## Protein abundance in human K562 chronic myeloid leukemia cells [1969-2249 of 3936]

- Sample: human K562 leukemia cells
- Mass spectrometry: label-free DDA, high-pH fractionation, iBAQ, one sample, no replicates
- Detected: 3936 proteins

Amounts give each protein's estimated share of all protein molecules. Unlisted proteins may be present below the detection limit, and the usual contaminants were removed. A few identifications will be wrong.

- RRP9 – U3 small nucleolar RNA-interacting protein 2 [O43818]  22 ppm
- SCLY – Selenocysteine lyase [Q96I15]  22 ppm
- RBM7 – RNA-binding protein 7 [Q9Y580]  22 ppm
- NUP188 – Nucleoporin NUP188 [Q5SRE5]  22 ppm
- EIPR1 – EARP and GARP complex-interacting protein 1 [Q53HC9]  22 ppm
- HEXA – Beta-hexosaminidase subunit alpha [P06865]  21 ppm
- MTIF2 – Translation initiation factor IF-2, mitochondrial [P46199]  21 ppm
- YDJC – Carbohydrate deacetylase [A8MPS7]  21 ppm
- HP1BP3 – Heterochromatin protein 1-binding protein 3 [Q5SSJ5]  21 ppm
- THOC2 – THO complex subunit 2 [Q8NI27]  21 ppm
- MTAP – S-methyl-5'-thioadenosine phosphorylase [Q13126]  21 ppm
- RPL26 – Large ribosomal subunit protein uL24 [P61254]  21 ppm
- UTP25 – U3 small nucleolar RNA-associated protein 25 homolog [Q68CQ4]  21 ppm
- PHF6 – PHD finger protein 6 [Q8IWS0]  21 ppm
- YME1L1 – ATP-dependent zinc metalloprotease YME1L1 [Q96TA2]  21 ppm
- GPATCH4 – G patch domain-containing protein 4 [Q5T3I0]  21 ppm
- SLC25A12 – Electrogenic aspartate/glutamate antiporter SLC25A12, mitochondrial [O75746]  21 ppm
- CCDC137 – Coiled-coil domain-containing protein 137 [Q6PK04]  21 ppm
- FTSJ1 – tRNA (cytidine(32)/guanosine(34)-2'-O)-methyltransferase [Q9UET6]  21 ppm
- GSK3B – Glycogen synthase kinase-3 beta [P49841]  21 ppm
- DCAKD – Dephospho-CoA kinase domain-containing protein [Q8WVC6]  21 ppm
- NFS1 – Cysteine desulfurase [Q9Y697]  21 ppm
- DHCR24 – Delta(24)-sterol reductase [Q15392]  21 ppm
- CELF1 – CUGBP Elav-like family member 1 [Q92879]  21 ppm
- GTF3C2 – General transcription factor 3C polypeptide 2 [Q8WUA4]  21 ppm
- CSRP1 – Cysteine and glycine-rich protein 1 [P21291]  21 ppm
- SHOC2 – Leucine-rich repeat protein SHOC-2 [Q9UQ13]  21 ppm
- SF1 – Alternative protein SF1 [L0R8E5]  21 ppm
- DRG2 – Developmentally-regulated GTP-binding protein 2 [P55039]  21 ppm
- SPTLC2 – Serine palmitoyltransferase 2 [O15270]  21 ppm
- FXR2 – RNA-binding protein FXR2 [P51116]  21 ppm
- FHL2 – Four and a half LIM domains protein 2 [Q14192]  21 ppm
- BCR – Breakpoint cluster region protein [P11274]  21 ppm
- DNTTIP2 – Deoxynucleotidyltransferase terminal-interacting protein 2 [Q5QJE6]  21 ppm
- FAM20B – Glycosaminoglycan xylosylkinase [O75063]  21 ppm
- DCTN1 – Dynactin subunit 1 [Q14203]  21 ppm
- TKFC – Triokinase/FMN cyclase [Q3LXA3]  21 ppm
- EIF4E2 – Eukaryotic translation initiation factor 4E type 2 [O60573]  21 ppm
- SPAST – Spastin [Q9UBP0]  21 ppm
- KNOP1 – Lysine-rich nucleolar protein 1 [Q1ED39]  20 ppm
- NCAPD2 – Condensin complex subunit 1 [Q15021]  20 ppm
- STXBP2 – Syntaxin-binding protein 2 [Q15833]  20 ppm
- CASP6 – Caspase-6 [P55212]  20 ppm
- FAM98B – Protein FAM98B [Q52LJ0]  20 ppm
- GABPA – GA-binding protein alpha chain [Q06546]  20 ppm
- ISOC2 – Isochorismatase domain-containing protein 2 [Q96AB3]  20 ppm
- MARCHF5 – E3 ubiquitin-protein ligase MARCHF5 [Q9NX47]  20 ppm
- PLS1 – Plastin-1 [Q14651]  20 ppm
- ZNF346 – Zinc finger protein 346 [Q9UL40]  20 ppm
- FHOD1 – FH1/FH2 domain-containing protein 1 [Q9Y613]  20 ppm
- RBM28 – RNA-binding protein 28 [Q9NW13]  20 ppm
- CDCA3 – Cell division cycle-associated protein 3 [Q99618]  20 ppm
- SLC1A4 – Neutral amino acid transporter A [P43007]  20 ppm
- SPTAN1 – Spectrin alpha chain, non-erythrocytic 1 [A0A0D9SF54]  20 ppm
- DCAF13 – DDB1- and CUL4-associated factor 13 [Q9NV06]  20 ppm
- ZNF24 – Zinc finger protein 24 [P17028]  20 ppm
- B7Z532 – 60 kDa heat shock protein, mitochondrial  20 ppm
- RPRD2 – Regulation of nuclear pre-mRNA domain-containing protein 2 [Q5VT52]  20 ppm
- CLPB – Mitochondrial disaggregase [Q9H078]  20 ppm
- EIF2B3 – Translation initiation factor eIF2B subunit gamma [Q9NR50]  20 ppm
- USP7 – Ubiquitin carboxyl-terminal hydrolase 7 [Q93009]  20 ppm
- DARS2 – Aspartate--tRNA ligase, mitochondrial [Q6PI48]  20 ppm
- PPP1R10 – Serine/threonine-protein phosphatase 1 regulatory subunit 10 [Q96QC0]  20 ppm
- ZBTB7A – Zinc finger and BTB domain-containing protein 7A [O95365]  20 ppm
- IGF2BP2 – Insulin-like growth factor 2 mRNA-binding protein 2 [Q9Y6M1]  20 ppm
- IPO9 – Importin-9 [Q96P70]  20 ppm
- LIN28B – Protein lin-28 homolog B [Q6ZN17]  20 ppm
- AFDN – Afadin [P55196]  20 ppm
- EDC3 – Enhancer of mRNA-decapping protein 3 [Q96F86]  20 ppm
- POLD3 – DNA polymerase delta subunit 3 [Q15054]  20 ppm
- AQR – RNA helicase aquarius [O60306]  20 ppm
- CMPK2 – UMP-CMP kinase 2, mitochondrial [Q5EBM0]  20 ppm
- SLC25A22 – Mitochondrial glutamate carrier 1 [Q9H936]  20 ppm
- MTX2 – Metaxin-2 [O75431]  20 ppm
- MEPCE – 7SK snRNA methylphosphate capping enzyme [Q7L2J0]  20 ppm
- LIMA1 – LIM domain and actin-binding protein 1 [Q9UHB6]  20 ppm
- PFKFB2 – 6-phosphofructo-2-kinase/fructose-2,6-bisphosphatase 2 [O60825]  20 ppm
- NFATC2IP – NFATC2-interacting protein [Q8NCF5]  19 ppm
- UBR4 – E3 ubiquitin-protein ligase UBR4 [Q5T4S7]  19 ppm
- DHX36 – ATP-dependent DNA/RNA helicase DHX36 [Q9H2U1]  19 ppm
- STAT5B – Signal transducer and activator of transcription 5B [P51692]  19 ppm
- UBE2J1 – Ubiquitin-conjugating enzyme E2 J1 [Q9Y385]  19 ppm
- REXO4 – RNA exonuclease 4 [Q9GZR2]  19 ppm
- PDXDC1 – Pyridoxal-dependent decarboxylase domain-containing protein 1 [Q6P996]  19 ppm
- NEU1 – Sialidase-1 [Q99519]  19 ppm
- HGH1 – Protein HGH1 homolog [Q9BTY7]  19 ppm
- PRKAG1 – 5'-AMP-activated protein kinase subunit gamma-1 [P54619]  19 ppm
- LARS2 – Leucine--tRNA ligase, mitochondrial [Q15031]  19 ppm
- PITRM1 – Presequence protease, mitochondrial [Q5JRX3]  19 ppm
- RBBP5 – Retinoblastoma-binding protein 5 [Q15291]  19 ppm
- LIG1 – DNA ligase 1 [P18858]  19 ppm
- MCU – Calcium uniporter protein, mitochondrial [Q8NE86]  19 ppm
- AIFM2 – Ferroptosis suppressor protein 1 [Q9BRQ8]  19 ppm
- MRPL1 – Large ribosomal subunit protein uL1m [Q9BYD6]  19 ppm
- SIRT2 – NAD-dependent protein deacetylase sirtuin-2 [Q8IXJ6]  19 ppm
- ARRB1 – Beta-arrestin-1 [P49407]  19 ppm
- PPP1R8 – Nuclear inhibitor of protein phosphatase 1 [Q12972]  19 ppm
- DMAC2L – ATP synthase subunit s, mitochondrial [Q99766]  19 ppm
- PRCC – Proline-rich protein PRCC [Q92733]  19 ppm
- MRPS34 – Small ribosomal subunit protein mS34 [P82930]  19 ppm
- SMYD3 – Histone-lysine N-methyltransferase SMYD3 [Q9H7B4]  19 ppm
- NT5C3A – Cytosolic 5'-nucleotidase 3A [Q9H0P0]  19 ppm
- SAAL1 – Protein SAAL1 [Q96ER3]  19 ppm
- CDKN2AIP – CDKN2A-interacting protein [Q9NXV6]  19 ppm
- PPP1R9B – Neurabin-2 [Q96SB3]  19 ppm
- CUL5 – Cullin-5 [Q93034]  19 ppm
- ITGA5 – Integrin alpha-5 [P08648]  19 ppm
- ATG16L1 – Autophagy-related protein 16-1 [Q676U5]  19 ppm
- RMND5A – E3 ubiquitin-protein transferase RMND5A [Q9H871]  19 ppm
- RPIA – Ribose-5-phosphate isomerase [P49247]  19 ppm
- SCFD1 – Sec1 family domain-containing protein 1 [Q8WVM8]  19 ppm
- ZC3H11A/ZC3H11B – Zinc finger CCCH domain-containing protein 11A [O75152]  19 ppm
- DDX49 – Probable ATP-dependent RNA helicase DDX49 [Q9Y6V7]  19 ppm
- SBNO1 – Protein strawberry notch homolog 1 [A3KN83]  19 ppm
- DDX47 – Probable ATP-dependent RNA helicase DDX47 [Q9H0S4]  18 ppm
- MYO6 – Unconventional myosin-VI [Q9UM54]  18 ppm
- MED29 – Mediator of RNA polymerase II transcription subunit 29 [Q9NX70]  18 ppm
- RBM26 – RNA-binding protein 26 [A0A087X0H9]  18 ppm
- COQ8A – Atypical kinase COQ8A, mitochondrial [Q8NI60]  18 ppm
- HSPA13 – Heat shock 70 kDa protein 13 [P48723]  18 ppm
- DCP2 – m7GpppN-mRNA hydrolase [Q8IU60]  18 ppm
- RMC1 – Regulator of MON1-CCZ1 complex [Q96DM3]  18 ppm
- DDX50 – ATP-dependent RNA helicase DDX50 [Q9BQ39]  18 ppm
- MED15 – Mediator of RNA polymerase II transcription subunit 15 [Q96RN5]  18 ppm
- WIZ – Protein Wiz [O95785]  18 ppm
- INTS3 – Integrator complex subunit 3 [Q68E01]  18 ppm
- SLC35E1 – Solute carrier family 35 member E1 [Q96K37]  18 ppm
- MIA3 – Transport and Golgi organization protein 1 homolog [Q5JRA6]  18 ppm
- SMAD3/SMAD2 – Mothers against decapentaplegic homolog 3 [P84022]  18 ppm
- CEP85 – Centrosomal protein of 85 kDa [Q6P2H3]  18 ppm
- CPSF2 – Cleavage and polyadenylation specificity factor subunit 2 [Q9P2I0]  18 ppm
- ASPSCR1 – Tether containing UBX domain for GLUT4 [Q9BZE9]  18 ppm
- NOP14 – Nucleolar protein 14 [P78316]  18 ppm
- TJP1 – Tight junction protein 1 [Q07157]  18 ppm
- SLC27A2 – Long-chain fatty acid transport protein 2 [O14975]  18 ppm
- RRP36 – Ribosomal RNA processing protein 36 homolog [Q96EU6]  18 ppm
- RAB4A – Ras-related protein Rab-4A [P20338]  18 ppm
- NPM3 – Nucleoplasmin-3 [O75607]  18 ppm
- STAMBP – STAM-binding protein [O95630]  18 ppm
- EIF2D – Eukaryotic translation initiation factor 2D [P41214]  18 ppm
- TRIM33 – E3 ubiquitin-protein ligase TRIM33 [Q9UPN9]  18 ppm
- UBAC1 – Ubiquitin-associated domain-containing protein 1 [Q9BSL1]  18 ppm
- POLR1A – DNA-directed RNA polymerase I subunit RPA1 [O95602]  18 ppm
- WDR44 – WD repeat-containing protein 44 [Q5JSH3]  18 ppm
- ADO – 2-aminoethanethiol dioxygenase [Q96SZ5]  18 ppm
- KDM5C – Lysine-specific demethylase 5C [P41229]  18 ppm
- NCAPH – Condensin complex subunit 2 [Q15003]  18 ppm
- MEMO1 – Protein MEMO1 [Q9Y316]  17 ppm
- PHC2 – Polyhomeotic-like protein 2 [Q8IXK0]  17 ppm
- HUWE1 – E3 ubiquitin-protein ligase HUWE1 [Q7Z6Z7]  17 ppm
- ME2 – NAD-dependent malic enzyme, mitochondrial [P23368]  17 ppm
- USP3 – Ubiquitin carboxyl-terminal hydrolase 3 [Q9Y6I4]  17 ppm
- AARS2 – Alanine--tRNA ligase, mitochondrial [Q5JTZ9]  17 ppm
- CDK11B/CDK11A – Cyclin-dependent kinase 11B [P21127]  17 ppm
- BCL2L13 – Bcl-2-like protein 13 [Q9BXK5]  17 ppm
- NEMF – Ribosome quality control complex subunit NEMF [O60524]  17 ppm
- BAIAP2 – BAR/IMD domain-containing adapter protein 2 [Q9UQB8]  17 ppm
- GSN – Gelsolin [P06396]  17 ppm
- UBR7 – Putative E3 ubiquitin-protein ligase UBR7 [Q8N806]  17 ppm
- ANAPC5 – Anaphase-promoting complex subunit 5 [Q9UJX4]  17 ppm
- SLTM – SAFB-like transcription modulator [Q9NWH9]  17 ppm
- PPP4R2 – Serine/threonine-protein phosphatase 4 regulatory subunit 2 [Q9NY27]  17 ppm
- PLA2G4A – Cytosolic phospholipase A2 [P47712]  17 ppm
- DDX41 – Probable ATP-dependent RNA helicase DDX41 [Q9UJV9]  17 ppm
- AKT1S1 – Proline-rich AKT1 substrate 1 [Q96B36]  17 ppm
- MGAT1 – Alpha-1,3-mannosyl-glycoprotein 2-beta-N-acetylglucosaminyltransferase [P26572]  17 ppm
- CAMK2G/CAMK2B – Calcium/calmodulin-dependent protein kinase type II subunit gamma [Q13555]  17 ppm
- WRNIP1 – ATPase WRNIP1 [Q96S55]  17 ppm
- TRIM27 – Zinc finger protein RFP [P14373]  17 ppm
- KPNA1 – Importin subunit alpha-5 [P52294]  17 ppm
- RFC1 – Replication factor C subunit 1 [P35251]  17 ppm
- APMAP – Adipocyte plasma membrane-associated protein [Q9HDC9]  17 ppm
- ABCD3 – ATP-binding cassette sub-family D member 3 [P28288]  17 ppm
- IFT20 – Intraflagellar transport protein 20 homolog [Q8IY31]  17 ppm
- ATPAF1 – ATP synthase mitochondrial F1 complex assembly factor 1 [Q5TC12]  17 ppm
- PPAN – Suppressor of SWI4 1 homolog [Q9NQ55]  17 ppm
- DDX19A – ATP-dependent RNA helicase DDX19A [F6QDS0]  17 ppm
- SYK – Tyrosine-protein kinase SYK [P43405]  17 ppm
- DIP2B – Disco-interacting protein 2 homolog B [Q9P265]  17 ppm
- CDC23 – Cell division cycle protein 23 homolog [Q9UJX2]  17 ppm
- SULT1A3 – Sulfotransferase [Q2TAB3]  17 ppm
- TUBGCP2 – Gamma-tubulin complex component 2 [Q9BSJ2]  17 ppm
- LSS – Lanosterol synthase [P48449]  17 ppm
- NBN – Nibrin [O60934]  17 ppm
- EML2 – Echinoderm microtubule-associated protein-like 2 [O95834]  17 ppm
- PRRC2A – Protein PRRC2A [P48634]  17 ppm
- LACTB2 – Endoribonuclease LACTB2 [Q53H82]  17 ppm
- RABGGTA – Geranylgeranyl transferase type-2 subunit alpha [Q92696]  17 ppm
- DDX24 – ATP-dependent RNA helicase DDX24 [Q9GZR7]  17 ppm
- METTL3 – N(6)-adenosine-methyltransferase catalytic subunit METTL3 [Q86U44]  16 ppm
- ZC3H14 – Zinc finger CCCH domain-containing protein 14 [Q6PJT7]  16 ppm
- ELF1 – ETS-related transcription factor Elf-1 [P32519]  16 ppm
- ESYT2 – Extended synaptotagmin-2 [A0FGR8]  16 ppm
- SLC25A11 – Mitochondrial 2-oxoglutarate/malate carrier protein [Q02978]  16 ppm
- ALG2 – Alpha-1,3/1,6-mannosyltransferase ALG2 [Q9H553]  16 ppm
- RPS7 – Small ribosomal subunit protein eS7 [P62081]  16 ppm
- CTNND1 – Catenin delta-1 [O60716]  16 ppm
- UBP1 – Upstream-binding protein 1 [Q9NZI7]  16 ppm
- UTP11 – Probable U3 small nucleolar RNA-associated protein 11 [Q9Y3A2]  16 ppm
- MCCC2 – Methylcrotonoyl-CoA carboxylase beta chain, mitochondrial [Q9HCC0]  16 ppm
- PPP2R1B – Serine/threonine-protein phosphatase 2A 65 kDa regulatory subunit A beta isoform [P30154]  16 ppm
- ARHGAP18 – Rho GTPase-activating protein 18 [Q8N392]  16 ppm
- CTR9 – RNA polymerase-associated protein CTR9 homolog [Q6PD62]  16 ppm
- SEC16A – Protein transport protein Sec16A [O15027]  16 ppm
- PRPSAP1 – Phosphoribosyl pyrophosphate synthase-associated protein 1 [Q14558]  16 ppm
- RAMACL/RAMAC – RNA guanine-N7 methyltransferase-activating subunit-like protein [A0A3B3IU46]  16 ppm
- SMARCD2 – SWI/SNF-related matrix-associated actin-dependent regulator of chromatin subfamily D member 2 [Q92925]  16 ppm
- PDPK2P/PDPK1 – Putative 3-phosphoinositide-dependent protein kinase 2 [Q6A1A2]  16 ppm
- TSPAN13/TSPAN31 – Tetraspanin-13 [O95857]  16 ppm
- ANKRD17 – Ankyrin repeat domain-containing protein 17 [O75179]  16 ppm
- AKAP1 – A-kinase anchor protein 1, mitochondrial [Q92667]  16 ppm
- NARS2 – Asparaginyl-tRNA synthetase [Q96I59]  16 ppm
- ARHGAP6 – Rho GTPase-activating protein 6 [O43182]  16 ppm
- NUB1 – NEDD8 ultimate buster 1 [Q9Y5A7]  16 ppm
- NACC1 – Nucleus accumbens-associated protein 1 [Q96RE7]  16 ppm
- HAUS2 – HAUS augmin-like complex subunit 2 [Q9NVX0]  16 ppm
- CNN2 – Calponin-2 [Q99439]  16 ppm
- GLE1 – mRNA export factor GLE1 [Q53GS7]  16 ppm
- ARID3A – AT-rich interactive domain-containing protein 3A [Q99856]  16 ppm
- FN1 – Fibronectin [P02751]  16 ppm
- CIB1 – Calcium and integrin-binding protein 1 [Q99828]  16 ppm
- TOR3A – Torsin-3A [Q9H497]  16 ppm
- CBL – E3 ubiquitin-protein ligase CBL [P22681]  16 ppm
- SFXN4 – Sideroflexin-4 [Q6P4A7]  16 ppm
- POGZ – Pogo transposable element with ZNF domain [Q7Z3K3]  16 ppm
- FTSJ3 – pre-rRNA 2'-O-ribose RNA methyltransferase FTSJ3 [Q8IY81]  16 ppm
- GRK2 – Beta-adrenergic receptor kinase 1 [P25098]  16 ppm
- PDXK – Pyridoxal kinase [O00764]  16 ppm
- TFG – Protein TFG [Q92734]  16 ppm
- FTO – Alpha-ketoglutarate-dependent dioxygenase FTO [Q9C0B1]  16 ppm
- ATP6V0A1 – V-type proton ATPase 116 kDa subunit a 1 [Q93050]  16 ppm
- RNASEH2B – Ribonuclease H2 subunit B [Q5TBB1]  16 ppm
- DEF6 – Differentially expressed in FDCP 6 homolog [Q9H4E7]  16 ppm
- SUPT6H – Transcription elongation factor SPT6 [Q7KZ85]  15 ppm
- LEO1 – RNA polymerase-associated protein LEO1 [Q8WVC0]  15 ppm
- FOXRED1 – FAD-dependent oxidoreductase domain-containing protein 1 [Q96CU9]  15 ppm
- TFIP11 – Tuftelin-interacting protein 11 [Q9UBB9]  15 ppm
- BAG4 – BAG family molecular chaperone regulator 4 [O95429]  15 ppm
- DCTN4 – Dynactin subunit 4 [Q9UJW0]  15 ppm
- PCM1 – Pericentriolar material 1 protein [Q15154]  15 ppm
- GNE – Bifunctional UDP-N-acetylglucosamine 2-epimerase/N-acetylmannosamine kinase [Q9Y223]  15 ppm
- EIF3E – Eukaryotic translation initiation factor 3 subunit E [P60228]  15 ppm
- PIGG – GPI ethanolamine phosphate transferase 2, catalytic subunit [Q5H8A4]  15 ppm
- LAMTOR5 – Ragulator complex protein LAMTOR5 [O43504]  15 ppm
- GNL1 – Guanine nucleotide-binding protein-like 1 [P36915]  15 ppm
- GHDC – GH3 domain-containing protein [Q8N2G8]  15 ppm
- UBE4B – Ubiquitin conjugation factor E4 B [O95155]  15 ppm
- PPP4R3A – Serine/threonine-protein phosphatase 4 regulatory subunit 3A [Q6IN85]  15 ppm
- CUL1 – Cullin-1 [Q13616]  15 ppm
- CCDC86 – Coiled-coil domain-containing protein 86 [Q9H6F5]  15 ppm
- GOPC – Golgi-associated PDZ and coiled-coil motif-containing protein [Q9HD26]  15 ppm
- ATG9A – Autophagy-related protein 9A [Q7Z3C6]  15 ppm
- CTPS2 – CTP synthase 2 [Q9NRF8]  15 ppm
- ALDH5A1 – Succinate-semialdehyde dehydrogenase, mitochondrial [P51649]  15 ppm
- GEMIN4 – Gem-associated protein 4 [P57678]  15 ppm
- FAM50A – Protein FAM50A [Q14320]  15 ppm
- COPS3 – COP9 signalosome complex subunit 3 [Q9UNS2]  15 ppm
- MIPEP – Mitochondrial intermediate peptidase [Q99797]  15 ppm
- TNPO2 – Transportin-2 [O14787]  15 ppm
- GSTZ1 – Maleylacetoacetate isomerase [O43708]  15 ppm
- MALT1 – Mucosa-associated lymphoid tissue lymphoma translocation protein 1 [Q9UDY8]  15 ppm
- ZFC3H1 – Zinc finger C3H1 domain-containing protein [O60293]  15 ppm
- KGD4 – Alpha-ketoglutarate dehydrogenase component 4 [P82909]  15 ppm
- NDC1 – Nucleoporin NDC1 [Q9BTX1]  15 ppm
- COLGALT1 – Procollagen galactosyltransferase 1 [Q8NBJ5]  15 ppm
- RUFY1 – RUN and FYVE domain-containing protein 1 [Q96T51]  15 ppm
- PALD1 – Paladin [Q9ULE6]  15 ppm
- TP53BP1 – TP53-binding protein 1 [Q12888]  15 ppm
- GGA3 – ADP-ribosylation factor-binding protein GGA3 [Q9NZ52]  15 ppm
- EED – Polycomb protein EED [O75530]  14 ppm
- NFKBIB – NF-kappa-B inhibitor beta [Q15653]  14 ppm
- PMS2 – Mismatch repair endonuclease PMS2 [P54278]  14 ppm
- ANKFY1 – Rabankyrin-5 [Q9P2R3]  14 ppm
- ZNF664 – Zinc finger protein 664 [Q8N3J9]  14 ppm
- ERMP1 – Endoplasmic reticulum metallopeptidase 1 [Q7Z2K6]  14 ppm
- L3HYPDH – Trans-3-hydroxy-L-proline dehydratase [Q96EM0]  14 ppm
- ZMPSTE24 – CAAX prenyl protease 1 homolog [O75844]  14 ppm
- UBE4A – Ubiquitin conjugation factor E4 A [Q14139]  14 ppm
- TRIP12 – E3 ubiquitin-protein ligase TRIP12 [Q14669]  14 ppm
- TBC1D5 – TBC1 domain family member 5 [Q92609]  14 ppm
- FBXO22 – F-box only protein 22 [Q8NEZ5]  14 ppm